**GTP**

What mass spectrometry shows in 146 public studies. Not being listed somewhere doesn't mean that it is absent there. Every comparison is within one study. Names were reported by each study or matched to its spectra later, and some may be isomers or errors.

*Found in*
- infected red blood cells (Plasmodium falciparum with Homo sapiens) | 11 studies
- liver (Mus musculus) | 10 studies
- K562 cells (Homo sapiens) | 6 studies
- gastrocnemius muscle (Mus musculus) | 4 studies
- MDA-MB-231 cells (Homo sapiens) | 3 studies
- kidney (Mus musculus) | 3 studies
- brain (Mus musculus) | 3 studies
- bone marrow-derived macrophages (Mus musculus) | 3 studies
- liver (Rattus norvegicus) | 3 studies
- cultured cells (Synechococcus elongatus) | 3 studies
- cultured cells (Enterococcus faecalis) | 2 studies
- CAR T cells (Homo sapiens) | 2 studies
- U2OS cells (Homo sapiens) | 2 studies
- A375 cells (Homo sapiens) | 2 studies
- HEK293 cells (Homo sapiens) | 2 studies
- quadriceps muscle (Mus musculus) | 2 studies
- heart (Mus musculus) | 2 studies
- brown adipose tissue (Mus musculus) | 2 studies
- blood plasma (Mus musculus) | 2 studies
- small intestine (Mus musculus) | 2 studies
- whole animal (Caenorhabditis elegans) | 1 study
- L1 larva (Caenorhabditis elegans) | 1 study
- larva (Danio rerio) | 1 study
- liver (Danio rerio) | 1 study
- cultured cells (Escherichia coli) | 1 study
- pancreas (Homo sapiens) | 1 study
- liver (Homo sapiens) | 1 study
- glioma cells (Homo sapiens) | 1 study
- iPSC-derived neurons (Homo sapiens) | 1 study
- HepG2 cells (Homo sapiens) | 1 study
- HTR-8/SVneo cells (Homo sapiens) | 1 study
- fibroblasts (Homo sapiens) | 1 study
- MCF7 cells (Homo sapiens) | 1 study
- NCI/ADR-RES cells (Homo sapiens) | 1 study
- HT-1080 cells (Homo sapiens) | 1 study
- HaCaT cells (Homo sapiens) | 1 study
- HK-2 cells (Homo sapiens) | 1 study
- 786-O cells (Homo sapiens) | 1 study
- 786-M1A cells (Homo sapiens) | 1 study
- 786-M2A cells (Homo sapiens) | 1 study
- HOG cells (Homo sapiens) | 1 study
- MOLM-13 cells (Homo sapiens) | 1 study
- UOK262 cells (Homo sapiens) | 1 study
- ICC21 cells (Homo sapiens) | 1 study
- prostate tumor xenograft (Homo sapiens with Mus musculus) | 1 study
- multiple myeloma cells (Homo sapiens) | 1 study
- peripheral blood mononuclear cells (Homo sapiens) | 1 study
- colorectal cancer cells (Homo sapiens) | 1 study
- xenograft tumor (Homo sapiens with Mus musculus) | 1 study
- cortical organoids (Homo sapiens) | 1 study
- glioblastoma cells (Homo sapiens) | 1 study
- JHOC-5 cells (Homo sapiens) | 1 study
- skin-derived cells (Homo sapiens) | 1 study
- pulmonary artery smooth muscle cells (Homo sapiens) | 1 study
- MDA-MB-453 cells (Homo sapiens) | 1 study
- lymphoblastoid cells (Homo sapiens) | 1 study
- iPSC-derived cardiomyocytes (Homo sapiens) | 1 study
- MIA PaCa-2 cells (Homo sapiens) | 1 study
- blood (Homo sapiens) | 1 study
- SEM cells (Homo sapiens) | 1 study
- CAL-51 cells (Homo sapiens) | 1 study
- platelets (Homo sapiens) | 1 study
- A375-VR cells (Homo sapiens) | 1 study
- IMR-90 cells (Homo sapiens) | 1 study
- A549 cells (Homo sapiens) | 1 study
- H1299 cells (Homo sapiens) | 1 study
- HEK293T cells (Homo sapiens) | 1 study
- A-498 cells (Homo sapiens) | 1 study
- UMRC-2 cells (Homo sapiens) | 1 study
- UMRC-6 cells (Homo sapiens) | 1 study
- clear cell renal cell carcinoma (Homo sapiens) | 1 study
- kidney (Homo sapiens) | 1 study
- left ventricle (Homo sapiens) | 1 study
- right atrium (Homo sapiens) | 1 study
- cerebellum (Homo sapiens) | 1 study
- 143B cells (Homo sapiens) | 1 study
- 143B cells (Homo sapiens with Saccharomyces cerevisiae) | 1 study
- NALM-6 cells (Homo sapiens) | 1 study
- REH cells (Homo sapiens) | 1 study
- PC-3 cells (Homo sapiens) | 1 study
- MDS-L cells (Homo sapiens) | 1 study
- glioma stem cells (Homo sapiens) | 1 study
- skeletal muscle (Mus musculus) | 1 study
- soft tissue sarcoma (Mus musculus) | 1 study
- intestinal organoids (Mus musculus) | 1 study
- podocytes (Mus musculus) | 1 study
- CD4+ T cells (Mus musculus) | 1 study
- stress erythroid progenitors (Mus musculus) | 1 study
- red blood cells (Mus musculus) | 1 study
- skeletal muscle (upper arm) (Mus musculus) | 1 study
- 4T1 cells (Mus musculus) | 1 study
- hematopoietic stem and progenitor cells (Mus musculus) | 1 study
- tumor-infiltrating neutrophils (Mus musculus) | 1 study
- kidney epithelial cells (Mus musculus) | 1 study
- cerebral cortex (Mus musculus) | 1 study
- tumor-associated myeloid cells (Mus musculus) | 1 study
- retina (Mus musculus) | 1 study
- eye organoids (Mus musculus) | 1 study
- choroid plexus (Mus musculus) | 1 study
- dorsal root ganglion (Mus musculus) | 1 study
- fetal brain (Mus musculus) | 1 study
- fetal heart (Mus musculus) | 1 study
- placenta (Mus musculus) | 1 study
- MEL cells (Mus musculus) | 1 study
- erythroid progenitor cells (Mus musculus) | 1 study
- cecum (Mus musculus) | 1 study
- frontal cortex (Mus musculus) | 1 study
- lung (Mus musculus) | 1 study
- pancreas (Mus musculus) | 1 study
- spleen (Mus musculus) | 1 study
- thymus (Mus musculus) | 1 study
- tongue (Mus musculus) | 1 study
- bladder (Mus musculus) | 1 study
- cortex (Mus musculus) | 1 study
- hippocampus (Mus musculus) | 1 study
- microglia (Mus musculus) | 1 study
- Pfa1 cells (Mus musculus) | 1 study
- extensor digitorum longus muscle (Mus musculus) | 1 study
- soleus muscle (Mus musculus) | 1 study
- lung tumor-derived cell lines (Mus musculus) | 1 study
- MPNST cell lines (Mus musculus) | 1 study
- 3T3-L1 cells (Mus musculus) | 1 study
- astrocytes (Mus musculus) | 1 study
- small cell lung cancer cells (Mus musculus) | 1 study
- T cells (Mus musculus) | 1 study
- CD8+ T cells (Mus musculus) | 1 study
- skeletal muscle (Oryctolagus cuniculus) | 1 study
- infected red blood cells (Plasmodium falciparum) | 1 study
- cultured cells (Porphyromonas gingivalis) | 1 study
- gastrocnemius muscle (Rattus norvegicus) | 1 study
- heart (Rattus norvegicus) | 1 study
- white adipose tissue (Rattus norvegicus) | 1 study
- hippocampus (Rattus norvegicus) | 1 study
- kidney (Rattus norvegicus) | 1 study
- lung (Rattus norvegicus) | 1 study
- right atrium (Rattus norvegicus) | 1 study
- cultured cells (Saccharomyces cerevisiae) | 1 study
- cultured cells (Trypanosoma brucei brucei) | 1 study

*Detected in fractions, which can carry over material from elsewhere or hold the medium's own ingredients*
- cardiac fibroblasts, culture medium (Homo sapiens) | 1 study
- culture medium (Mus musculus) | 1 study

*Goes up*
- IL-1α plus S3QEL1.2 vs IL-1α alone — primary astrocytes cultured from cortex and hippocampus of postnatal wild-type mice — 1.7× (n=4)
- 7 days hindlimb immobilization vs control — gastrocnemius muscle of 11-week-old male C57BL/6J mice — 1.6× (n=4)
- high-sugar diet vs normal diet, both fasted — heads of adult Drosophila melanogaster fed a high-sugar diet vs heads of adult Drosophila melanogaster fed a normal diet — 2.1× (n=4)
- 24-month-old vs 3-month-old — heart of female C57BL/6NCrl mice — 2.4× (n=7)
- 24-month-old vs 3-month-old — kidney of male C57BL/6NCrl mice — 1.7× (n=7)
- 17 weeks (vehicle, 6 weeks) vs 11 weeks baseline — liver of male ZDF rats — 1.9× (n=8)
- BCS copper chelation (6-8 days) vs vehicle — human NALM6 B-cell acute lymphoblastic leukemia cells — 1.6× (n=3)
- cysteine-rich diet vs purified control diet — small intestine of adult mice — 1.5× (n=7)
- radiation plus nanoparticle therapy vs radiation alone — Gr1-positive tumor-associated myeloid cells isolated by magnetic beads from brain tumors of glioma-bearing mice — 6.4× (n=3)

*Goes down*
- MDI differentiation day 8 vs undifferentiated — mouse 3T3-L1 cells — 2.6× (n=3)
- vemurafenib-resistant vs parental — human A375 melanoma cells — 2.6× (n=4)
- G6pd knockout vs G6pd control — activated splenic naive CD8+ T cells from male C57BL/6J mice, cultured with anti-CD3, anti-CD28 and IL-2 for 24 h — 45× (n=3)
- Pgd knockout vs Pgd flox/flox control — activated splenic CD8+ T cells from mice, cultured 24 h with anti-CD3, anti-CD28 and IL-2 — 2.2× (n=3)
- MIPS15 (1 µM, 5 h) vs DMSO — cultured bloodstream-form Trypanosoma brucei brucei strain 427 cells — 1.5× (n=4)
- SHIN1 (48 h) vs vehicle — lineage-depleted erythroid progenitor cells from E14.5 mouse fetal liver, expanded in culture — 1.9× (n=3)
- refeeding on glucose (sated) vs fasted, high-sugar diet — heads of adult Drosophila melanogaster fed a high-sugar diet — 2× (n=4)
- FDX2 loss (doxycycline withdrawal for 5 days) vs FDX2 expressed (with doxycycline) — human JHOC5 ovarian cancer cells with doxycycline-inducible FDX2 knockout — 2.2× (n=4)
- 100 nM folic acid vs 2,000 nM folic acid (6 days) — human K562 cells cultured in RPMI — 2.1× (n=4)
- SHIN1 (1.25 uM, 48 h) vs vehicle, both in 2000 nM folic acid — human K562 cells — 2.5× (n=3)
- 100 nM folic acid for 8 days vs 2,000 nM folic acid — human K562 cells — 1.6× (n=3)
- 100 nM vs 2000 nM folic acid for 6 days, both with vehicle — human K562 cells — 1.7× (n=4)
- CID661578 (10 µM, 24 h) vs DMSO — whole 5 dpf zebrafish larvae (pools of 10) — 1.7× (n=6)
- fluid shear stress (10 pulses) vs unsheared suspension control — human MDA-MB-231 breast cancer cells — 2.4× (n=4)
- SHIN1 (1.25 uM) vs vehicle, both in 2000 nM folic acid — mouse erythroleukemia (MEL) cells — 1.5× (n=3)
- Tug1 knockdown vs pLKO control — differentiated mouse podocyte cell line cells — 1.5× (n=3)
- PLX4720 (8 µM, 24 h) vs DMSO — human SKMEL5 subclone SC10 melanoma cells (BRAF-mutated, PLX4720-insensitive) — 3.1× (n=5)
- fasting for 4 hours vs fed ad libitum — whole Caenorhabditis elegans worms — 3.2× (n=3)
- PLX4720 (8 µM, 24 h) vs DMSO — human WM88 melanoma cells (BRAF-mutated, PLX4720-sensitive) — 2.2× (n=5)

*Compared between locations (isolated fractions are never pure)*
- kidney vs liver — Mus musculus — quantified only in liver (n=3)